**TGGT1_310490 (Ribosomal protein RPL27A) in Toxoplasma gondii**

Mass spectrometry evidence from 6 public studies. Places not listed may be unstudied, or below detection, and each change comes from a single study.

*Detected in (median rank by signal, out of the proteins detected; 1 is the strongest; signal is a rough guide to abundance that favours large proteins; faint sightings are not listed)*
tachyzoites	rank 280 of 4400 (3 studies, 240 to 970)
cultured cells	rank 380 of 2600 (1 study)

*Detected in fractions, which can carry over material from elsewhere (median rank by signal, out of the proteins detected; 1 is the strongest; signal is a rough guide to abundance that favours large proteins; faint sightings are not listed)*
tachyzoites, cytoskeleton	rank 130 of 980 (1 study)

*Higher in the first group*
Toxoplasma gondii infection vs uninfected [cultured human cells]: quantified only in infected (n=6)